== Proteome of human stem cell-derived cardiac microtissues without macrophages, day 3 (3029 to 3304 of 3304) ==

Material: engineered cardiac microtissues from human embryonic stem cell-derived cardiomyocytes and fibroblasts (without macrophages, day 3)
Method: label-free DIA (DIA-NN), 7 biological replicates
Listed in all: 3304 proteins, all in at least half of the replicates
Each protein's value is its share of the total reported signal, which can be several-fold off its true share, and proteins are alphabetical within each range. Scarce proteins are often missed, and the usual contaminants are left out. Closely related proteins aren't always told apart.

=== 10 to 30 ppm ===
Aladin (AAAS)
ATP-binding cassette sub-family B member 6 (ABCB6)
Putative protein-lysine deacylase ABHD14B (ABHD14B)
ADAMTS-like protein 4 (ADAMTSL4)
Actin filament-associated protein 1-like 1 (AFAP1L1)
Protein argonaute-2 (AGO2)
Axin interactor, dorsalization-associated protein (AIDA)
AP-1 complex subunit sigma-2 (AP1S2)
Apolipoprotein D (APOD)
E3 ubiquitin-protein ligase ARIH1 (ARIH1)
E3 ubiquitin-protein ligase ARIH2 (ARIH2)
Damage-control phosphatase ARMT1 (ARMT1)
Activating signal cointegrator 1 complex subunit 2 (ASCC2)
Activating signal cointegrator 1 complex subunit 3 (ASCC3)
V-type proton ATPase 116 kDa subunit a 2 (ATP6V0A2)
ATP synthase mitochondrial F1 complex assembly factor 2 (ATPAF2)
Ataxin-2-like protein (ATXN2L)
Beta-1,3-galactosyltransferase 6 (B3GALT6)
Bcl2-associated agonist of cell death (BAD)
Tyrosine-protein kinase BAZ1B (BAZ1B)
BBSome complex member BBS2 (BBS2)
BolA-like protein 1 (BOLA1)
Bromodomain-containing protein 3 (BRD3)
Voltage-dependent L-type calcium channel subunit beta-2 (CACNB2)
Coiled-coil domain-containing protein 93 (CCDC93)
Cyclin-Y (CCNY)
Parafibromin (CDC73)
Ceramide transfer protein (CERT1)
Complement factor I (CFI)
Charged multivesicular body protein 2a (CHMP2A)
Charged multivesicular body protein 6 (CHMP6)
H(+)/Cl(-) exchange transporter 4 (CLCN4)
H(+)/Cl(-) exchange transporter 7 (CLCN7)
Mitochondrial disaggregase (CLPB)
CCR4-NOT transcription complex subunit 9 (CNOT9)
Protein canopy homolog 3 (CNPY3)
2-methoxy-6-polyprenyl-1,4-benzoquinol methylase, mitochondrial (COQ5)
Cytoplasmic polyadenylation element-binding protein 4 (CPEB4)
Copine-5 (CPNE5)
Carnitine O-palmitoyltransferase 1, muscle isoform (CPT1B)
Adapter molecule crk (CRK)
Chondroitin sulfate N-acetylgalactosaminyltransferase 2 (CSGALNACT2)
Cytochrome b-245 chaperone 1 (CYBC1)
Cytoplasmic FMR1-interacting protein 2 (CYFIP2)
m7GpppX diphosphatase (DCPS)
DNA fragmentation factor subunit alpha (DFFA)
DnaJ homolog subfamily B member 6 (DNAJB6)
Deoxyhypusine hydroxylase (DOHH)
Diphthine methyl ester synthase (DPH5)
Protein dpy-30 homolog (DPY30)
Dystrobrevin alpha (DTNA)
Nondiscriminating glutamyl-tRNA synthetase EARS2, mitochondrial (EARS2)
Enhancer of mRNA-decapping protein 3 (EDC3)
EGF-like repeat and discoidin I-like domain-containing protein 3 (EDIL3)
Eukaryotic translation initiation factor 4 gamma 3 (EIF4G3)
Engulfment and cell motility protein 2 (ELMO2)
Elongator complex protein 2 (ELP2)
Epidermal growth factor receptor substrate 15 (EPS15)
Exocyst complex component 6B (EXOC6B)
Exocyst complex component 8 (EXOC8)
Adrenodoxin, mitochondrial (FDX1)
FHF complex subunit HOOK interacting protein 2A (FHIP2A)
Cyclin-G-associated kinase (GAK)
N-acetylgalactosamine-6-sulfatase (GALNS)
Grancalcin (GCA)
Glutamate--cysteine ligase catalytic subunit (GCLC)
GRIP1-associated protein 1 (GRIPAP1)
Glycogenin-2 (GYG2)
HEAT repeat-containing protein 1 (HEATR1)
Non-histone chromosomal protein HMG-14 (HMGN1)
Protein HTATIP2 (HTATIP2)
Huntingtin (HTT)
Hydrocephalus-inducing protein homolog (HYDIN)
Protein-S-isoprenylcysteine O-methyltransferase (ICMT)
Insulin-like growth factor 1 receptor (IGF1R)
Immunoglobulin superfamily member 3 (IGSF3)
Inosine-5'-monophosphate dehydrogenase 1 (IMPDH1)
Inositol polyphosphate-5-phosphatase A (INPP5A)
Integrator complex subunit 2 (INTS2)
Integrator complex subunit 3 (INTS3)
Integrator complex subunit 5 (INTS5)
Intersectin-1 (ITSN1)
KIF-binding protein (KIFBP)
Kelch-like protein 4 (KLHL4)
Phosphatidylcholine-sterol acyltransferase (LCAT)
E3 ubiquitin-protein ligase LRSAM1 (LRSAM1)
U6 snRNA-associated Sm-like protein LSm4 (LSM4)
U6 snRNA-associated Sm-like protein LSm6 (LSM6)
Dual specificity mitogen-activated protein kinase kinase 1 (MAP2K1)
Mitogen-activated protein kinase kinase kinase 7 (MAP3K7)
Mitochondrial antiviral-signaling protein (MAVS)
Cell surface glycoprotein MUC18 (MCAM)
NADP-dependent malic enzyme (ME1)
MTOR-associated protein MEAK7 (MEAK7)
55 kDa erythrocyte membrane protein (MPP1)
Maestro heat-like repeat-containing protein family member 1 (MROH1)
Ribosome-recycling factor, mitochondrial (MRRF)
Mitochondrial peptide methionine sulfoxide reductase (MSRA)
Phosphatidylinositol-3,5-bisphosphate 3-phosphatase MTMR6 (MTMR6)
Cytoplasmic protein NCK2 (NCK2)
NCK-interacting protein with SH3 domain (NCKIPSD)
Adaptin ear-binding coat-associated protein 2 (NECAP2)
Tumor necrosis factor receptor superfamily member 16 (NGFR)
Nucleolar protein 6 (NOL6)
Mitochondrial coenzyme A diphosphatase NUDT8 (NUDT8)
Nuclear RNA export factor 1 (NXF1)
UDP-N-acetylglucosamine--peptide N-acetylglucosaminyltransferase 110 kDa subunit (OGT)
Optineurin (OPTN)
Oxysterol-binding protein-related protein 1 (OSBPL1A)
Deubiquitinase OTUD6B (OTUD6B)
Bifunctional 3'-phosphoadenosine 5'-phosphosulfate synthase 2 (PAPSS2)
Pericentriolar material 1 protein (PCM1)
PEST proteolytic signal-containing nuclear protein (PCNP)
Peroxisomal ATPase PEX1 (PEX1)
Peroxisomal membrane protein 11B (PEX11B)
Phytanoyl-CoA dioxygenase domain-containing protein 1 (PHYHD1)
Phosphoinositide 3-kinase regulatory subunit 4 (PIK3R4)
Phosphatidylinositol 5-phosphate 4-kinase type-2 gamma (PIP4K2C)
Phospholipid phosphatase 1 (PLPP1)
Patatin-like phospholipase domain-containing protein 6 (PNPLA6)
Protein O-glucosyltransferase 1 (POGLUT1)
DNA-directed RNA polymerases I, II, and III subunit RPABC1 (POLR2E)
Peptidyl-prolyl cis-trans isomerase-like 4 (PPIL4)
Protein phosphatase 1F (PPM1F)
5'-AMP-activated protein kinase subunit beta-2 (PRKAB2)
Protein kinase C delta type (PRKCD)
Mitochondrial ribonuclease P catalytic subunit (PRORP)
Phosphoserine phosphatase (PSPH)
Pentatricopeptide repeat-containing protein 2, mitochondrial (PTCD2)
Prostaglandin reductase 2 (PTGR2)
Pumilio homolog 3 (PUM3)
Partner of Y14 and mago (PYM1)
Ras-related protein Rab-8B (RAB8B)
Rab GTPase-binding effector protein 1 (RABEP1)
RNA-binding protein 10 (RBM10)
RNA-binding protein 12B (RBM12B)
RNA binding motif protein, X-linked-like-1 (RBMXL1)
Retinol dehydrogenase 13 (RDH13)
Ribosomal RNA processing protein 1 homolog B (RRP1B)
Serine dehydratase-like (SDSL)
Protein transport protein Sec61 subunit alpha isoform 2 (SEC61A2)
Protein sel-1 homolog 1 (SEL1L)
Alpha-1-antichymotrypsin (SERPINA3)
Plasminogen activator inhibitor 1 (SERPINE1)
Endophilin-B2 (SH3GLB2)
Solute carrier family 12 member 7 (SLC12A7)
SWI/SNF-related matrix-associated actin-dependent regulator of chromatin subfamily A containing DEAD/H box 1 (SMARCAD1)
Alpha-synuclein (SNCA)
Vinexin (SORBS3)
Nuclear autoantigen Sp-100 (SP100)
A-kinase anchor protein SPHKAP (SPHKAP)
Small ubiquitin-related modifier 1 (SUMO1)
Transcription elongation factor SPT6 (SUPT6H)
Nesprin-2 (SYNE2)
TBC1 domain family member 4 (TBC1D4)
Thromboxane-A synthase (TBXAS1)
TRPM8 channel-associated factor 1 (TCAF1)
Threonine synthase-like 1 (THNSL1)
THUMP domain-containing protein 1 (THUMPD1)
Mitochondrial import inner membrane translocase subunit Tim10 B (TIMM10B)
Triokinase/FMN cyclase (TKFC)
Transmembrane protein 87A (TMEM87A)
Tenascin (TNC)
Tripartite motif-containing protein 26 (TRIM26)
E3 ubiquitin-protein ligase TRIM63 (TRIM63)
Thyroid receptor-interacting protein 11 (TRIP11)
Translin-associated protein X (TSNAX)
Ubiquilin-2 (UBQLN2)
Uridine 5'-monophosphate synthase (UMPS)
Ubiquitin carboxyl-terminal hydrolase 24 (USP24)
Ubiquitin carboxyl-terminal hydrolase 9Y (USP9Y)
Vacuolar protein sorting-associated protein 33A (VPS33A)
VPS35 endosomal protein-sorting factor-like (VPS35L)
Vacuolar protein sorting-associated protein 4A (VPS4A)
Serine/threonine-protein kinase VRK1 (VRK1)
WASH complex subunit 3 (WASHC3)
WW domain-binding protein 11 (WBP11)
tRNA (34-2'-O)-methyltransferase regulator WDR6 (WDR6)
WD repeat-containing protein 91 (WDR91)
Serine/threonine-protein kinase WNK1 (WNK1)
Protein Wnt-5a (WNT5A)
Zinc finger CCCH domain-containing protein 15 (ZC3H15)
MYND-type zinc finger-containing chromatin reader ZMYND8 (ZMYND8)
Zinc finger Ran-binding domain-containing protein 2 (ZRANB2)

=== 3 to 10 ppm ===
Mth938 domain-containing protein (AAMDC)
Adhesion G protein-coupled receptor L2 (ADGRL2)
Cytosolic carboxypeptidase 1 (AGTPBP1)
A-kinase anchor protein 8-like (AKAP8L)
RAC-beta serine/threonine-protein kinase (AKT2)
Angiopoietin-1 (ANGPT1)
Angiopoietin-related protein 2 (ANGPTL2)
Ankyrin repeat domain-containing protein 13A (ANKRD13A)
AP-4 complex subunit beta-1 (AP4B1)
Autophagy-related protein 9A (ATG9A)
Serine-protein kinase ATM (ATM)
BRISC and BRCA1-A complex member 1 (BABAM1)
Protein bicaudal D homolog 2 (BICD2)
BRO1 domain-containing protein BROX (BROX)
Complement C4-B (C4B)
Coiled-coil domain-containing protein 8 (CCDC8)
Cyclin-dependent kinase 16 (CDK16)
Catenin delta-2 (CTNND2)
dCTP pyrophosphatase 1 (DCTPP1)
Putative DENN domain-containing protein 10 B (DENND10P1/DENND10)
Protein diaphanous homolog 2 (DIAPH2)
DnaJ homolog subfamily C member 2 (DNAJC2)
Band 4.1-like protein 5 (EPB41L5)
Forkhead box protein K1 (FOXK1)
FRAS1-related extracellular matrix protein 2 (FREM2)
Protein furry homolog-like (FRYL)
GRB2-associated-binding protein 1 (GAB1)
GH3 domain-containing protein (GHDC)
GRB10-interacting GYF protein 2 (GIGYF2)
Glycogen synthase kinase-3 alpha (GSK3A)
General transcription factor 3C polypeptide 2 (GTF3C2)
General transcription factor 3C polypeptide 3 (GTF3C3)
E3 ubiquitin-protein ligase HECTD3 (HECTD3)
Inositol 1,4,5-trisphosphate receptor-interacting protein (ITPRIP)
Uncharacterized protein KIAA2013 (KIAA2013)
Kinesin-like protein KIF21A (KIF21A)
Transforming growth factor beta activator LRRC32 (LRRC32)
Mitochondrial assembly of ribosomal large subunit protein 1 (MALSU1)
Endoplasmic reticulum mannosyl-oligosaccharide 1,2-alpha-mannosidase (MAN1B1)
Alpha-1,3-mannosyl-glycoprotein 2-beta-N-acetylglucosaminyltransferase (MGAT1)
Methylenetetrahydrofolate reductase (NADPH) (MTHFR)
Unconventional myosin-IXb (MYO9B)
Protein NDRG4 (NDRG4)
NADH dehydrogenase [ubiquinone] 1 alpha subcomplex assembly factor 2 (NDUFAF2)
Protein Niban 1 (NIBAN1)
Neuropilin-2 (NRP2)
Protein numb homolog (NUMB)
Opioid growth factor receptor (OGFR)
Protein mono-ADP-ribosyltransferase PARP4 (PARP4)
Beta-parvin (PARVB)
Peroxisomal biogenesis factor 19 (PEX19)
Phosphatidylinositol 4-phosphate 3-kinase C2 domain-containing subunit alpha (PIK3C2A)
Peptidyl-prolyl cis-trans isomerase NIMA-interacting 4 (PIN4)
Pleckstrin homology domain-containing family M member 2 (PLEKHM2)
Protein phosphatase 1B (PPM1B)
Protein phosphatase 1 regulatory subunit 12C (PPP1R12C)
Polyglutamine-binding protein 1 (PQBP1)
5'-AMP-activated protein kinase subunit gamma-1 (PRKAG1)
Protein PRRC2C (PRRC2C)
Tyrosine-protein phosphatase non-receptor type 12 (PTPN12)
Ral GTPase-activating protein subunit beta (RALGAPB)
RNA-binding protein 15 (RBM15)
RUN and FYVE domain-containing protein 1 (RUFY1)
Translocation protein SEC62 (SEC62)
Tyrosine-protein phosphatase non-receptor type substrate 1 (SIRPA)
Electrogenic sodium bicarbonate cotransporter 1 (SLC4A4)
Sodium bicarbonate cotransporter 3 (SLC4A7)
Serine/threonine-protein kinase 11-interacting protein (STK11IP)
Serine/threonine-protein kinase 24 (STK24)
Serine/threonine-protein kinase 38 (STK38)
Sulfite oxidase, mitochondrial (SUOX)
TBC1 domain family member 15 (TBC1D15)
Transcription elongation factor A protein-like 3 (TCEAL3)
Testis-expressed protein 2 (TEX2)
Tuftelin-interacting protein 11 (TFIP11)
Tumor protein D52 (TPD52)
E3 ubiquitin-protein ligase TRIM47 (TRIM47)
Gamma-tubulin complex component 3 (TUBGCP3)
Alpha-taxilin (TXLNA)
Ubiquitin-like domain-containing CTD phosphatase 1 (UBLCP1)
E3 ubiquitin-protein ligase UBR5 (UBR5)
Vacuolar protein sorting-associated protein 41 homolog (VPS41)
WAS protein family homolog 6 (WASH6P)
WASH complex subunit 2A (WASHC2A/WASHC2C)
WD repeat, SAM and U-box domain-containing protein 1 (WDSUB1)
Zinc finger CCCH domain-containing protein 14 (ZC3H14)
Abscission/NoCut checkpoint regulator (ZFYVE19)
Zinc finger MYM-type protein 3 (ZMYM3)

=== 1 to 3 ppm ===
Integrator complex subunit 13 (INTS13)
[F-actin]-monooxygenase MICAL1 (MICAL1)
Nuclear factor NF-kappa-B p105 subunit (NFKB1)

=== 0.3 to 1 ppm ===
HBS1-like protein (HBS1L)